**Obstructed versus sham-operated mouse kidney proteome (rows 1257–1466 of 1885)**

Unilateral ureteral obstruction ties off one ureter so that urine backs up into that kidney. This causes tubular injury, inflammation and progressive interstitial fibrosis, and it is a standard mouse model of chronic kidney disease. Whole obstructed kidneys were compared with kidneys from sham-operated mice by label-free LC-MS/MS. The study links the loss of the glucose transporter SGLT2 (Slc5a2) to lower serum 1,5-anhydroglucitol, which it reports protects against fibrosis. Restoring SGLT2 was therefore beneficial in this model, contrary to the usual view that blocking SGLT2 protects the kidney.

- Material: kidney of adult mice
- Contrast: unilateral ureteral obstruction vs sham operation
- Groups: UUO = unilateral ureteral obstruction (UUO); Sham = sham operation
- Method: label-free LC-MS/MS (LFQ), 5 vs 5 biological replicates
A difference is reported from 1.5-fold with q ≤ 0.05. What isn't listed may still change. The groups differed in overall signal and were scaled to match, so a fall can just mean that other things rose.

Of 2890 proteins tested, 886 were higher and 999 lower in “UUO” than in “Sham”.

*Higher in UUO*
Retinoid-inducible serine carboxypeptidase (Scpep1): 2.3x, 5/5 agree, q=0.002; Myosin regulatory light polypeptide 9 (Myl9): 2.3x, 5/5 agree, q=0.0003; Tripeptidyl-peptidase 1 (Tpp1): 2.3x, 5/5 agree, q=7e-06; Leukemia inhibitory factor receptor (Lifr): 2.3x, 4/4 agree, q=0.01; Paraspeckle component 1 (Pspc1): 2.3x, 5/5 agree, q=0.0001; Heterogeneous nuclear ribonucleoprotein A3 (Hnrnpa3): 2.3x, 5/5 agree, q=4e-07; Cytochrome b-245 light chain (Cyba): 2.3x, 5/5 agree, q=0.001; Laminin subunit alpha-5 (Lama5): 2.3x, 5/5 agree, q=3e-05; Pregnancy zone protein (Pzp): 2.2x, 5/5 agree, q=0.0001; Nidogen-1 (Nid1): 2.2x, 5/5 agree, q=4e-06; Sterol O-acyltransferase 1 (Soat1): 2.2x, 5/5 agree, q=0.007; SAP domain-containing ribonucleoprotein (Sarnp): 2.2x, 5/5 agree, q=0.02; Caspase-6 (Casp6): 2.2x, 5/5 agree, q=0.006; U2 small nuclear ribonucleoprotein B'' (Snrpb2): 2.2x, 5/5 agree, q=0.0007; Murinoglobulin-1 (Mug1): 2.2x, 5/5 agree, q=0.0008; Coronin-1B (Coro1b): 2.2x, 5/5 agree, q=1e-05; Epidermal growth factor receptor substrate 15-like 1 (Eps15l1): 2.2x, 5/5 agree, q=0.001; Acidic leucine-rich nuclear phosphoprotein 32 family member A (Anp32a): 2.2x, 5/5 agree, q=5e-07.
Vacuolar protein sorting-associated protein 4B (Vps4b): 2.2x, 5/5 agree, q=0.001; Heterogeneous nuclear ribonucleoproteins C1/C2 (Hnrnpc): 2.2x, 5/5 agree, q=9e-07; Methylthioribulose-1-phosphate dehydratase (Apip): 2.2x, 5/5 agree, q=3e-05; Pyruvate kinase PKLR (Pklr): 2.2x, 5/5 agree, q=0.008; Thioredoxin domain-containing protein 12 (Txndc12): 2.2x, 5/5 agree, q=0.0004; Calcium-regulated heat stable protein 1 (Carhsp1): 2.2x, 5/5 agree, q=0.0007; Tropomyosin 3, gamma (Tpm3): 2.2x, 5/5 agree, q=4e-06; RNA-binding protein 8A (Rbm8a): 2.2x, 5/5 agree, q=0.01; Matrin-3 (Matr3): 2.2x, 5/5 agree, q=1e-05; Ran-binding protein 3 (Ranbp3): 2.2x, 5/5 agree, q=0.005; Ribosome-binding protein 1 (Rrbp1): 2.2x, 5/5 agree, q=9e-07; Cullin-4B (Cul4b): 2.2x, 5/5 agree, q=0.008; Ubiquitin-like modifier-activating enzyme 6 (Uba6): 2.2x, 5/5 agree, q=0.0005; Non-POU domain-containing octamer-binding protein (Nono): 2.2x, 5/5 agree, q=9e-07; Prolyl endopeptidase (Prep): 2.2x, 5/5 agree, q=6e-05; Fermitin family homolog 2 (Fermt2): 2.2x, 5/5 agree, q=7e-05; Histone H1.4 (H1-4): 2.2x, 5/5 agree, q=2e-05; HCLS1-binding protein 3 (Hs1bp3): 2.1x, 5/5 agree, q=0.0009.
Muscleblind-like protein 1 (Mbnl1): 2.1x, 5/5 agree, q=0.03; Cold-inducible RNA-binding protein (Cirbp): 2.1x, 3/3 agree, q=0.007; Selenoprotein P (Selenop): 2.1x, 5/5 agree, q=0.01; ELAV-like protein 1 (Elavl1): 2.1x, 5/5 agree, q=0.0006; Serine/arginine-rich splicing factor 7 (Srsf7): 2.1x, 5/5 agree, q=2e-06; Ig gamma-2A chain C region secreted form (Ighg2c): 2.1x, 5/5 agree, q=0.01; Peptidyl-prolyl cis-trans isomerase G (Ppig): 2.1x, 3/3 agree, q=0.01; Transthyretin (Ttr): 2.1x, 5/5 agree, q=0.0002; U1 small nuclear ribonucleoprotein A (Snrpa): 2.1x, 5/5 agree, q=2e-05; Focal adhesion kinase 1 (Ptk2): 2.1x, 4/4 agree, q=0.007; Mothers against decapentaplegic homolog 3 (Smad3/Smad9/Smad2): 2.1x, 5/5 agree, q=0.004; FERM, ARHGEF and pleckstrin domain-containing protein 1 (Farp1): 2.1x, 5/5 agree, q=0.0002; Histone-binding protein RBBP4 (Rbbp4): 2.1x, 5/5 agree, q=2e-06; Heterogeneous nuclear ribonucleoprotein D0 (Hnrnpd): 2.1x, 5/5 agree, q=1e-06; Heterogeneous nuclear ribonucleoprotein U-like protein 2 (Hnrnpul2): 2.1x, 5/5 agree, q=2e-06; Complement C3 (C3): 2.1x, 5/5 agree, q=0.0004; Coactosin-like protein (Cotl1): 2.1x, 5/5 agree, q=1e-05; Serine protease inhibitor A3K (Serpina3k): 2.1x, 5/5 agree, q=6e-05.
Pre-mRNA-processing factor 40 homolog A (Prpf40a): 2.1x, 5/5 agree, q=0.01; Heterogeneous nuclear ribonucleoprotein F (Hnrnpf): 2.1x, 5/5 agree, q=1e-06; Angiotensinogen (Agt): 2.1x, 5/5 agree, q=0.02; Carboxylesterase 1C (Ces1c): 2.1x, 5/5 agree, q=0.0002; Beta-actin-like protein 2 (Actbl2): 2.1x, 5/5 agree, q=1e-05; Transmembrane emp24 domain-containing protein 5 (Tmed5): 2.1x, 4/4 agree, q=0.002; Integrin beta-6 (Itgb6): 2.1x, 5/5 agree, q=2e-05; Laminin subunit gamma-1 (Lamc1): 2.1x, 5/5 agree, q=8e-06; Mannosyl-oligosaccharide glucosidase (Mogs): 2.1x, 5/5 agree, q=0.002; Histone H3.3 (H3-3a/H3-5): 2.1x, 5/5 agree, q=1e-05; Alpha-1-antitrypsin 1-3 (Serpina1c/Serpina1a): 2.1x, 5/5 agree, q=0.0004; Translocon-associated protein subunit alpha (Ssr1): 2.1x, 5/5 agree, q=1e-05; Heterogeneous nuclear ribonucleoprotein H (Hnrnph1): 2.1x, 5/5 agree, q=9e-07; Mitochondrial inner membrane m-AAA protease component paraplegin (Spg7): 2.1x, 5/5 agree, q=8e-05; Trafficking protein particle complex subunit 4 (Trappc4): 2x, 3/3 agree, q=0.008; Serum amyloid P-component (Apcs): 2x, 5/5 agree, q=0.008; Spliceosome RNA helicase Ddx39b (Ddx39b): 2x, 5/5 agree, q=3e-06; Heterogeneous nuclear ribonucleoprotein Q (Syncrip): 2x, 5/5 agree, q=5e-06.
Heterogeneous nuclear ribonucleoprotein M (Hnrnpm): 2x, 5/5 agree, q=2e-06; Small nuclear ribonucleoprotein Sm D2 (Snrpd2): 2x, 5/5 agree, q=0.003; AP-3 complex subunit delta-1 (Ap3d1): 2x, 5/5 agree, q=0.0009; MOB kinase activator 1A (Mob1a/Mob1b): 2x, 5/5 agree, q=8e-05; Histone H2B type 1-C/E/G (H2bc4/H2bc18/H2bc9/…): 2x, 5/5 agree, q=2e-06; Signal peptidase complex catalytic subunit SEC11A (Sec11a): 2x, 5/5 agree, q=0.01; CUGBP Elav-like family member 1 (Celf1): 2x, 5/5 agree, q=0.003; Galactocerebrosidase (Galc): 2x, 5/5 agree, q=0.02; H/ACA ribonucleoprotein complex subunit 1 (Gar1): 2x, 5/5 agree, q=0.003; Actin-related protein 2/3 complex subunit 2 (Arpc2): 2x, 5/5 agree, q=2e-06; Apolipoprotein A-I (Apoa1): 2x, 5/5 agree, q=0.0002; Transducin beta-like protein 2 (Tbl2): 2x, 5/5 agree, q=0.009; Histone H4 (H4c1): 2x, 5/5 agree, q=5e-07; Eukaryotic translation initiation factor 5B (Eif5b): 2x, 5/5 agree, q=0.0005; Myosin light chain kinase, smooth muscle (Mylk): 2x, 5/5 agree, q=2e-05; F-actin-capping protein subunit alpha-1 (Capza1): 2x, 5/5 agree, q=0.0007; Small nuclear ribonucleoprotein E (Snrpe): 2x, 5/5 agree, q=0.0002; Myosin-14 (Myh14): 2x, 5/5 agree, q=0.0001.
Apoptosis inhibitor 5 (Api5): 2x, 5/5 agree, q=0.0002; Serine/threonine-protein kinase PAK 2 (Pak2): 2x, 5/5 agree, q=0.0007; Small nuclear ribonucleoprotein Sm D1 (Snrpd1): 2x, 5/5 agree, q=0.0002; Nucleolin (Ncl): 2x, 5/5 agree, q=1e-06; Poly(rC)-binding protein 2 (Pcbp2): 2x, 5/5 agree, q=9e-06; SWI/SNF-related matrix-associated actin-dependent regulator of chromatin subfamily E member 1 (Smarce1): 2x, 5/5 agree, q=0.0003; Apolipoprotein A-IV (Apoa4): 2x, 5/5 agree, q=0.003; Acidic leucine-rich nuclear phosphoprotein 32 family member E (Anp32e): 2x, 5/5 agree, q=0.001; Peptidyl-prolyl cis-trans isomerase C (Ppic): 2x, 5/5 agree, q=0.0005; Dachsous cadherin related 2 (Dchs2): 2x, 5/5 agree, q=0.02; Lysosome-associated membrane glycoprotein 2 (Lamp2): 2x, 5/5 agree, q=2e-05; LIM and senescent cell antigen-like-containing domain protein 1 (Lims1): 2x, 5/5 agree, q=1e-05; General transcription factor II-I (Gtf2i): 2x, 5/5 agree, q=0.001; Protein disulfide-isomerase A5 (Pdia5): 1.9x, 5/5 agree, q=0.01; Complement component receptor 1-like protein (Cr1l): 1.9x, 5/5 agree, q=0.0007.

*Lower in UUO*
N-acetyltaurine hydrolase (Pter): 3.5x, 5/5 agree, q=2e-05; Complex I intermediate-associated protein 30, mitochondrial (Ndufaf1): 3.5x, 2/2 agree, q=0.0007; NADH dehydrogenase [ubiquinone] 1 beta subcomplex subunit 9 (Ndufb9): 3.5x, 5/5 agree, q=4e-06; Radixin (Rdx): 3.5x, 5/5 agree, q=1e-05; V-type proton ATPase subunit G 1 (Atp6v1g1): 3.5x, 5/5 agree, q=9e-08; MICOS complex subunit Mic60 (Immt): 3.5x, 5/5 agree, q=4e-07; Mitochondrial nicotinamide adenine dinucleotide transporter SLC25A51 (Slc25a51): 3.5x, 3/3 agree, q=6e-05; Peroxisomal biogenesis factor 3 (Pex3): 3.5x, 3/3 agree, q=4e-06; Peroxisomal multifunctional enzyme type 2 (Hsd17b4): 3.5x, 5/5 agree, q=2e-06; Solute carrier family 25 member 3 (Slc25a3): 3.5x, 5/5 agree, q=5e-07.
ATP synthase F(0) complex subunit g, mitochondrial (Atp5mg): 3.5x, 5/5 agree, q=9e-07; Mitochondrial import receptor subunit TOM70 (Tomm70): 3.5x, 5/5 agree, q=0.0003; ATP synthase peripheral stalk subunit d, mitochondrial (Atp5pd): 3.4x, 5/5 agree, q=6e-07; NADH dehydrogenase [ubiquinone] 1 beta subcomplex subunit 4 (Ndufb4): 3.4x, 5/5 agree, q=4e-06; Thioredoxin, mitochondrial (Txn2): 3.4x, 4/4 agree, q=4e-06; Thioredoxin-dependent peroxide reductase, mitochondrial (Prdx3): 3.4x, 5/5 agree, q=3e-06; Lipopolysaccharide-responsive and beige-like anchor protein (Lrba): 3.4x, 5/5 agree, q=0.0003; NADH-ubiquinone oxidoreductase 75 kDa subunit, mitochondrial (Ndufs1): 3.4x, 5/5 agree, q=2e-06; Long-chain specific acyl-CoA dehydrogenase, mitochondrial (Acadl): 3.4x, 5/5 agree, q=2e-05; Isopentenyl-diphosphate Delta-isomerase 1 (Idi1): 3.4x, 5/5 agree, q=0.002.
Cytoplasmic aconitate hydratase (Aco1): 3.4x, 5/5 agree, q=4e-07; NADP-dependent malic enzyme, mitochondrial (Me3): 3.4x, 5/5 agree, q=0.0005; NADH dehydrogenase [ubiquinone] iron-sulfur protein 4, mitochondrial (Ndufs4): 3.4x, 5/5 agree, q=5e-06; Phosphoacetylglucosamine mutase (Pgm3): 3.4x, 5/5 agree, q=0.0005; Glutathione synthetase (Gss): 3.4x, 5/5 agree, q=2e-05; Small integral membrane protein 1 (Smim1): 3.4x, 5/5 agree, q=9e-07; Peroxiredoxin-5, mitochondrial (Prdx5): 3.4x, 5/5 agree, q=4e-07; ATP synthase F(0) complex subunit k, mitochondrial (Atp5mk): 3.4x, 5/5 agree, q=4e-07; Putative protein-lysine deacylase ABHD14B (Abhd14b): 3.3x, 5/5 agree, q=7e-07; ATP synthase F(0) complex subunit e, mitochondrial (Atp5me): 3.3x, 5/5 agree, q=1e-06.
Isocitrate dehydrogenase (Idh3b): 3.3x, 5/5 agree, q=3e-07; Glycerol-3-phosphate dehydrogenase, mitochondrial (Gpd2): 3.3x, 5/5 agree, q=3e-06; Selenide, water dikinase 2 (Sephs2): 3.3x, 5/5 agree, q=0.0005; Glutamate dehydrogenase 1, mitochondrial (Glud1): 3.3x, 5/5 agree, q=3e-07; Fatty acid-binding protein, heart (Fabp3): 3.3x, 5/5 agree, q=3e-05; Proteasome subunit beta type-5 (Psmb5): 3.3x, 5/5 agree, q=0.0001; Glutamyl aminopeptidase (Enpep): 3.3x, 5/5 agree, q=3e-05; Choline dehydrogenase, mitochondrial (Chdh): 3.3x, 5/5 agree, q=0.0001; GTP:AMP phosphotransferase AK3, mitochondrial (Ak3): 3.3x, 5/5 agree, q=5e-06; Cytochrome c oxidase subunit 2 (Mtco2): 3.3x, 5/5 agree, q=1e-06.
Omega-amidase NIT2 (Nit2): 3.3x, 5/5 agree, q=9e-07; NADH dehydrogenase [ubiquinone] 1 alpha subcomplex subunit 8 (Ndufa8): 3.3x, 5/5 agree, q=4e-06; N(G),N(G)-dimethylarginine dimethylaminohydrolase 1 (Ddah1): 3.3x, 5/5 agree, q=5e-05; glutathione transferase (Gm20441): 3.3x, 5/5 agree, q=1e-06; V-type proton ATPase subunit H (Atp6v1h): 3.3x, 5/5 agree, q=9e-08; Kinase D-interacting substrate of 220 kDa (Kidins220): 3.2x, 2/2 agree, q=0.0006; Isocitrate dehydrogenase [NAD] subunit gamma 1, mitochondrial (Idh3g): 3.2x, 5/5 agree, q=1e-06; Sorting and assembly machinery component 50 homolog (Samm50): 3.2x, 5/5 agree, q=6e-06; Cytosolic 5'-nucleotidase 3A (Nt5c3a): 3.2x, 4/4 agree, q=0.0001; Disabled homolog 2 (Dab2): 3.2x, 5/5 agree, q=2e-05.
ATPase inhibitor, mitochondrial (Atp5if1): 3.2x, 5/5 agree, q=0.001; Mitochondrial 2-oxoglutarate/malate carrier protein (Slc25a11): 3.2x, 5/5 agree, q=2e-06; Tubulin alpha-4A chain (Tuba4a): 3.2x, 5/5 agree, q=5e-06; ATP synthase F(1) complex subunit alpha, mitochondrial (Atp5f1a): 3.2x, 5/5 agree, q=6e-07; Prostaglandin E synthase 2 (Ptges2): 3.2x, 5/5 agree, q=2e-06; Malate dehydrogenase, mitochondrial (Mdh2): 3.2x, 5/5 agree, q=1e-06; Regulator of microtubule dynamics protein 3 (Rmdn3): 3.2x, 2/2 agree, q=0.0002; Basigin (Bsg): 3.1x, 5/5 agree, q=6e-05; Mitochondrial amidoxime reducing component 2 (Mtarc2): 3.1x, 5/5 agree, q=3e-07; V-type proton ATPase subunit B, brain isoform (Atp6v1b2): 3.1x, 5/5 agree, q=5e-08.
Alpha-2-macroglobulin receptor-associated protein (Lrpap1): 3.1x, 5/5 agree, q=1e-05; Cytochrome c oxidase subunit 5B, mitochondrial (Cox5b): 3.1x, 5/5 agree, q=1e-05; Sulfotransferase 1C2 (Sult1c2): 3.1x, 5/5 agree, q=0.0002; Heat shock protein 75 kDa, mitochondrial (Trap1): 3.1x, 5/5 agree, q=7e-06; GMP reductase 1 (Gmpr): 3.1x, 4/4 agree, q=0.003; MICOS complex subunit Mic27 (Apool): 3.1x, 5/5 agree, q=1e-06; Fatty-acid amide hydrolase 1 (Faah): 3.1x, 5/5 agree, q=8e-06; Mitochondrial disaggregase (Clpb): 3.1x, 2/2 agree, q=0.0001; Cytosol aminopeptidase (Lap3): 3.1x, 5/5 agree, q=4e-06; Peroxisomal coenzyme A diphosphatase NUDT7 (Nudt7): 3.1x, 5/5 agree, q=0.0002.
Cytochrome c1, heme protein, mitochondrial (Cyc1): 3.1x, 5/5 agree, q=5e-06; Transient receptor potential cation channel subfamily V member 4 (Trpv4): 3.1x, 3/3 agree, q=0.0001; Quinone oxidoreductase (Cryz): 3.1x, 5/5 agree, q=1e-06; ADP/ATP translocase 2 (Slc25a5): 3.1x, 5/5 agree, q=8e-07; Arylacetamide deacetylase (Aadac): 3.1x, 2/2 agree, q=0.001; Prohibitin-2 (Phb2): 3.1x, 5/5 agree, q=1e-06; Insulin-degrading enzyme (Ide): 3.1x, 5/5 agree, q=0.004; Mitochondrial Rho GTPase 2 (Rhot2): 3x, 5/5 agree, q=4e-06; Malate dehydrogenase, cytoplasmic (Mdh1): 3x, 5/5 agree, q=4e-07; Serine hydroxymethyltransferase, cytosolic (Shmt1): 3x, 5/5 agree, q=0.001.
V-type proton ATPase subunit F (Atp6v1f): 3x, 5/5 agree, q=0.001; ATP synthase F(1) complex catalytic subunit beta, mitochondrial (Atp5f1b): 3x, 5/5 agree, q=8e-07; 3-ketoacyl-CoA thiolase, mitochondrial (Acaa2): 3x, 5/5 agree, q=6e-06; Large ribosomal subunit protein uL22m (Mrpl22): 3x, 4/4 agree, q=0.0002; ATP synthase F(0) complex subunit a (Mtatp6): 3x, 4/4 agree, q=0.003; Short/branched chain specific acyl-CoA dehydrogenase, mitochondrial (Acadsb): 3x, 5/5 agree, q=1e-05; 5-oxoprolinase (Oplah): 2.9x, 5/5 agree, q=4e-05; 3-hydroxyacyl-CoA dehydrogenase type-2 (Hsd17b10): 2.9x, 5/5 agree, q=5e-07; Dihydroxyacetone phosphate acyltransferase (Gnpat): 2.9x, 2/2 agree, q=0.001; Isocitrate dehydrogenase [NAD] subunit alpha, mitochondrial (Idh3a): 2.9x, 5/5 agree, q=2e-06.
ATP synthase F(1) complex subunit epsilon, mitochondrial (Atp5f1e): 2.9x, 5/5 agree, q=0.001; Small ribosomal subunit protein uS9m (Mrps9): 2.9x, 5/5 agree, q=4e-05; ADP/ATP translocase 1 (Slc25a4): 2.9x, 5/5 agree, q=5e-07; Alcohol dehydrogenase class-3 (Adh5): 2.9x, 5/5 agree, q=3e-06; Retinol dehydrogenase 14 (Rdh14): 2.9x, 2/2 agree, q=0.002; Cyclic GMP-AMP phosphodiesterase SMPDL3A (Smpdl3a): 2.9x, 5/5 agree, q=9e-07; Small ribosomal subunit protein mS26 (Mrps26): 2.9x, 2/2 agree, q=0.002; Prostaglandin reductase 2 (Ptgr2): 2.9x, 5/5 agree, q=5e-06; Coiled-coil domain-containing protein 90B, mitochondrial (Ccdc90b): 2.9x, 4/4 agree, q=0.0003; V-type proton ATPase catalytic subunit A (Atp6v1a): 2.9x, 5/5 agree, q=2e-07.
MICOS complex subunit Mic19 (Chchd3): 2.9x, 5/5 agree, q=1e-05; DnaJ homolog subfamily C member 11 (Dnajc11): 2.9x, 5/5 agree, q=4e-05; Bcl-2-like protein 13 (Bcl2l13): 2.9x, 5/5 agree, q=0.0003; Small ribosomal subunit protein mS34 (Mrps34): 2.8x, 3/3 agree, q=0.04; Platelet-derived growth factor receptor beta (Pdgfrb): 2.8x, 5/5 agree, q=0.0003.